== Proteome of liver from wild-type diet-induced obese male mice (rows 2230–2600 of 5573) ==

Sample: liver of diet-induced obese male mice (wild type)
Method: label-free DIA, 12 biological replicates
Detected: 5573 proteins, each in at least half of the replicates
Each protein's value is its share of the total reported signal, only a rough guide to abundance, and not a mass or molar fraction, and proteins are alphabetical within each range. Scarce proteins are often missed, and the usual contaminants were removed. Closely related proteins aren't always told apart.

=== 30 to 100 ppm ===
Abcb10 [Q9JI39]
Abcb4 [P21440]
Abcd2 [Q61285]
Abhd15 [Q5F2F2]
Acin1 [Q9JIX8]
Acta1 [P68134]
Actr1b [Q8R5C5]
Adam10 [O35598]
Add1 [Q9QYC0]
Agfg1 [Q8K2K6]
Agk [Q9ESW4]
Akap1 [O08715]
Akap9 [E9QQ10]
Alas1 [Q8VC19]
Alg11 [Q3TZM9]
Ampd2 [Q9DBT5]
Amy1 [P00687]
Anxa3 [O35639]
Ap1g1 [P22892]
Ap3d1 [O54774]
Apip [Q9WVQ5]
Apob [E9Q414]
Apof [Q91V80]
Aqp9 [Q9JJJ3]
Arf6 [P62331]
Arfgef1 [G3X9K3]
Arhgef1 [E9PUF7]
Armt1 [A6H630]
Arsb [P50429]
Ascc1 [Q9D8Z1]
Aspscr1 [Q8VBT9]
Atg7 [Q9D906]
Atp6v1b2 [P62814]
Atxn2l [Q7TQH0]
Bad [Q61337]
Bche [Q03311]
Bcl2l13 [P59017]
Bid [P70444]
Bin1 [O08539]
Bmp2k [Q91Z96]
Bnip1 [Q6QD59]
Bsdc1 [Q80Y55]
Cab39 [Q06138]
Camk2g [Q923T9]
Caprin1 [Q60865]
Cars1 [Q9ER72]
Cask [O70589]
Casp3 [P70677]
Ccdc124 [Q9D8X2]
Ccdc85a [Q5SP85]
Cd38 [P56528]
Cd5l [Q9QWK4]
Cdc5l [Q6A068]
Cds2 [Q99L43]
Cdv3 [Q4VAA2]
Chd4 [Q6PDQ2]
Chp1 [P61022]
Ciao1 [Q99KN2]
Cisd2 [Q9CQB5]
Cmc2 [Q8K199]
Cnpy3 [Q9DAU1]
Col4a2 [P08122]
Cops8 [Q8VBV7]
Copz1 [P61924]
Coq3 [Q8BMS4]
Coq7 [P97478]
Cotl1 [Q9CQI6]
Cox20 [Q9D7J4]
Csnk1d [Q9DC28]
Csrp1 [P97315]
Cybb [Q61093]
Cyp20a1 [Q8BKE6]
Cyp2c37 [P56654]
Dag1 [Q62165]
Dbnl [Q62418]
Dcps [Q9DAR7]
Dcxr [Q91X52]
Ddah2 [Q99LD8]
Ddx25 [Q9QY15]
Ddx42 [Q810A7]
Dhcr24 [Q8VCH6]
Dhcr7 [O88455]
Dhrs11 [Q3U0B3]
Dhx30 [Q99PU8]
Dhx36 [Q8VHK9]
Dnaja3 [Q99M87]
Dnajc7 [Q9QYI3]
Dpp7 [Q9ET22]
Eea1 [Q8BL66]
Ehmt1 [Q5DW34]
Eif3j1/Eif3j2 [Q3UGC7]
Elp2 [Q91WG4]
Emc1 [Q8C7X2]
Emc8 [O70378]
Enpp4 [Q8BTJ4]
Eps15 [P42567]
Eps15l1 [Q60902]
Etnppl [Q8BWU8]
Exoc4 [O35382]
Exoc5 [Q3TPX4]
Exosc10 [P56960]
Ezr [P26040]
F11r [O88792]
F12 [Q80YC5]
F9 [P16294]
Faah [O08914]
Fabp7 [P51880]
Fads6 [Q80UG1]
Fam114a2 [Q8VE88]
Fam25a [Q8CF02]
Fbxo6 [Q9QZN4]
Fhl1 [A2AEX8]
Flnc [Q8VHX6]
Fmo2 [Q8K2I3]
Frg1 [P97376]
Fubp3 [A2AJ72]
Galk2 [Q68FH4]
Gbf1 [Q6DFZ1]
Gbp7 [Q91Z40]
Gid8 [Q9D7M1]
Gimd1 [E9PW74]
Git2 [E9PVA6]
Glb1 [P23780]
Glg1 [Q61543]
Gm2a [Q60648]
Gmps [Q3THK7]
Golim4 [D3YVW2]
Gps1 [G3UXW9]
Grb2 [Q60631]
Gyg1 [Q9R062]
Hccs [P53702]
Hgs [Q99LI8]
Hmgn2 [P09602]
Hmox1 [P14901]
Hsd17b7 [O88736]
Hspa2 [P17156]
Hspa4l [P48722]
Hspb1 [P14602]
Hsph1 [Q61699]
Ibtk [Q6ZPR6]
Ifi204 [P0DOV2]
Ifitm3 [Q9CQW9]
Igfbp4 [P47879]
Ilf2 [Q9CXY6]
Itgb1 [P09055]
Itih3 [Q61704]
Itpr2 [Q9Z329]
Itsn2 [Q9Z0R6]
Ivns1abp [Q920Q8]
Kdm1a [Q6ZQ88]
Kif21a [Q9QXL2]
Kng2 [Q6S9I0]
L3hypdh [Q9CXA2]
Lamp1 [P11438]
Larp1b [F6U5V1]
Leo1 [Q5XJE5]
Lgalsl [Q8VED9]
Limd1 [Q9QXD8]
Lmo7 [E9PYF4]
Lsm12 [Q9D0R8]
Macf1 [B1ARU4]
Man2b1 [O09159]
Map2k6 [P70236]
Map7 [O88735]
Mapk10 [A0A5F8MP75]
Marcks [P26645]
Maz [P56671]
Mcrip1 [Q3UGS4]
MGI:1920717 [Q9D9H8]
Miga2 [Q8BK03]
Mindy1 [Q76LS9]
Mocs1 [Q5RKZ7]
Mov10 [P23249]
Mprip [Q5SWZ5]
Mrpl16 [Q99N93]
Mrpl17 [Q9D8P4]
Mrpl32 [Q9DCI9]
Mrpl38 [Q8K2M0]
Mrps22 [Q9CXW2]
Mrps30 [Q9D0G0]
Mtnd4 [P03911]
Mtor [Q9JLN9]
Myo18a [Q9JMH9]
Myo1d [Q5SYD0]
Naa15 [G3X8Y3]
Naalad2 [Q9CZR2]
Nagk [Q9QZ08]
Nat8 [Q9JIY7]
Nckap1 [P28660]
Ncstn [P57716]
Ndrg1 [Q62433]
Ndufaf1 [Q9CWX2]
Ndufaf2 [Q59J78]
Neb [A0A571BF58]
Nefm [A0A0R4J036]
Nelfa [Q8BG30]
Nemf [Q8CCP0]
Nnmt [O55239]
Nt5c3a [Q9D020]
Ntpcr [Q9CQA9]
Nudt16 [Q6P3D0]
Nudt4 [Q8R2U6]
Nup155 [Q99P88]
Nup160 [Q9Z0W3]
Oasl1 [Q8VI94]
Ormdl3 [Q9CPZ6]
Osbpl8 [B9EJ86]
Osbpl9 [A2A8Z1]
Otud4 [B2RRE7]
Paip1 [F6Y616]
Pak3 [Q61036]
Palmd [A0A0R4J0J0]
Parp1 [Q921K2]
Parva [Q9EPC1]
Pcdh1 [F7BJK1]
Pcmtd1 [P59913]
Pde2a [Q922S4]
Pds5b [Q4VA53]
Pef1 [Q8BFY6]
Pex1 [Q5BL07]
Pex10 [B1AUE5]
Pex2 [P55098]
Pex7 [P97865]
Pf4 [Q9Z126]
Phax [Q9JJT9]
Phka2 [Q8BWJ3]
Pi4ka [E9Q3L2]
Pid1 [Q3UBG2]
Pin1 [Q9QUR7]
Pithd1 [Q8BWR2]
Plekha5 [E9Q6H8]
Plekhg3 [Q4VAC9]
Plrg1 [Q922V4]
Plxna1 [P70206]
Pnkp [Q9JLV6]
Pnn [O35691]
Poldip3 [Q8BG81]
Ppfibp1 [Q8C8U0]
Ppme1 [Q8BVQ5]
Ppp1ca [P62137]
Ppp2r2a [Q6P1F6]
Ppp2r5d [Q91V89]
Ppp6r3 [Q922D4]
Ppt2 [O35448]
Ppwd1 [Q8CEC6]
Prpf6 [Q91YR7]
Prrc2c [Q3TLH4]
Prxl2b [Q9DB60]
Psip1 [Q99JF8]
Ptcd3 [Q14C51]
Ptrh2 [Q8R2Y8]
Puf60 [Q3UEB3]
Rab2a [P53994]
Rab6a [P35279]
Rab9a [Q9R0M6]
Rac3 [P60764]
Raph1 [F2Z3U3]
Rarres2 [Q9DD06]
Rbm10 [Q99KG3]
Rbm22 [Q8BHS3]
Rbm8a [Q9CWZ3]
Rbp1 [Q00915]
Reep3 [Q99KK1]
Rexo2 [Q9D8S4]
Rhog [P84096]
Rhot2 [Q8JZN7]
Riok3 [Q9DBU3]
Rnaset2a/Rnaset2b [C0HKG5]
Rnf113a2 [Q14B01]
Rock1 [P70335]
Rprd1b [Q9CSU0]
Rragc [Q99K70]
Rsu1 [Q01730]
Ruvbl2 [Q9WTM5]
Saraf [Q8R3Q0]
Sart3 [Q9JLI8]
Sec24c [G3X972]
Sepsecs [Q6P6M7]
Serpina3n [Q91WP6]
Sf3a2 [G3UVU2]
Sf3a3 [Q9D554]
Sf3b5 [Q923D4]
Sgta [Q8BJU0]
Sh3bgrl2 [Q8BG73]
Sh3gl2 [Q62420]
Shc1 [P98083]
Shfl [Q8CAK3]
Siae [P70665]
Sirt4 [Q8R216]
Skic3 [F8VPK0]
Slc35e1 [Q8CD26]
Slco2b1 [Q8BXB6]
Smad2 [Q62432]
Smpdl3a [P70158]
Snrpd2 [P62317]
Snx18 [Q8C788]
Snx4 [Q91YJ2]
Sorbs3 [Q9R1Z8]
St3gal1 [P54751]
Stat5b [P42232]
Strn [O55106]
Stx16 [Q8BVI5]
Sugct [Q7TNE1]
Sugt1 [Q9CX34]
Supv3l1 [Q80YD1]
Taf15 [Q8BQ46]
Tagln [P37804]
Taok3 [Q8BYC6]
Tbc1d24 [Q3UUG6]
Tbc1d8b [A3KGB4]
Tbca [P48428]
Tbcc [Q8VCN9]
Tex264 [E9Q137]
Tfam [P40630]
Tha1 [Q6XPS7]
Thop1 [A0A0R4IZY0]
Thtpa [Q8JZL3]
Timm10b [Q9WV96]
Tiprl [Q8BH58]
Tln2 [A0A1L1SQ51]
Tm7sf2 [Q71KT5]
Tmco1 [Q921L3]
Tmem126a [Q9D8Y1]
Tmem167a [Q9CR64]
Tmem53 [Q9D0Z3]
Tpd52 [F8WHQ1]
Tpm2 [P58774]
Tpr [F6ZDS4]
Trappc11 [B2RXC1]
Trim2 [Q9ESN6]
Trim25 [Q61510]
Trip11 [E9Q512]
Trnt1 [Q8K1J6]
Tsc22d1 [P62500]
Ttc1 [Q91Z38]
Tubg1 [P83887]
Tymp [Q99N42]
Tyw1 [Q8BJM7]
U2af1 [Q9D883]
Ube2i [P63280]
Ube2z [Q3UE37]
Ube3a [O08759]
Ubfd1 [Q78JW9]
Ubr4 [A2AN08]
Ubxn6 [Q99PL6]
Uchl3 [Q9JKB1]
Uevld [Q3U1V6]
Ufsp2 [Q99K23]
Ugt3a1 [Q3UP75]
Umps [P13439]
Usp19 [Q3UJD6]
Usp4 [P35123]
Usp7 [E9PXY8]
Usp8 [Q80U87]
Vars2 [Q3U2A8]
Vasp [P70460]
Vps26a [P40336]
Washc2 [Q6PGL7]
Washc4 [Q3UMB9]
Washc5 [Q8C2E7]
Wbp2 [P97765]
Wdr11 [Q8K1X1]
Wdr43 [Q6ZQL4]
Wdr45 [Q91VM3]
Wdr5 [P61965]
Xpnpep3 [B7ZMP1]
Xpo7 [Q9EPK7]
Yipf6 [Q8BR70]
Zbtb20 [Q8K0L9]
Zmpste24 [Q80W54]
Zzef1 [A0A140LJ04]